**Irradiation-induced phosphorylation changes in PARPi-resistant BRCA1-deficient mouse mammary tumours**

BRCA1- and p53-deficient mouse mammary tumours were treated in vivo with a PARP inhibitor until they stopped responding, giving PARPi-resistant tumours. These tumours were retransplanted and either irradiated with 15 Gy or left untreated before phosphopeptides were enriched from whole-tumour lysates and quantified label-free. PARP inhibitors kill BRCA1-deficient cells because these cells cannot repair DNA double-strand breaks by homologous recombination, so resistance often involves changes in DNA repair.

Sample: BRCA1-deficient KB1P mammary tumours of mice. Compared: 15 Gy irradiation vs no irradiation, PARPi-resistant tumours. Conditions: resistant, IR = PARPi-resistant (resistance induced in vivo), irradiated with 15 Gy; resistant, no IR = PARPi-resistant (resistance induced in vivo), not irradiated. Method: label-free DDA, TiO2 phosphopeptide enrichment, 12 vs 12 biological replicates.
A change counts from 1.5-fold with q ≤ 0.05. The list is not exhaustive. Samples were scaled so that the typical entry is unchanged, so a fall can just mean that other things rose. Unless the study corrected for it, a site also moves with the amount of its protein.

Of 6363 phosphorylation sites tested, 10 were higher and none lower in “resistant, IR” than in “resistant, no IR”.

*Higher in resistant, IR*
gene	site	accession	factor	same_direction_in
Srrm2	S1209	Q8BTI8	17×	4/4
Dbi	S2	P31786	14×	6/6
Mcm6	S700	P97311	11×	9/9
Pafah1b2	S2	Q61206	8.6×	7/7
Pus7	S40	Q91VU7	7.9×	9/10
Mcm6	S704	P97311	7.4×	11/12
Mcm6	T707	P97311	6.9×	8/9
Cbx3	S176	P23198	5.8×	9/11
Bclaf1	S183	Q8K019	4.9×	7/7
Ncl	S616	P09405	3.8×	8/9

The sites that rise after irradiation include several on MCM6, plus SRRM2, BCLAF1, CBX3 and nucleolin, pointing to a nuclear response to DNA damage. Not every irradiated resistant tumour sample showed this pattern.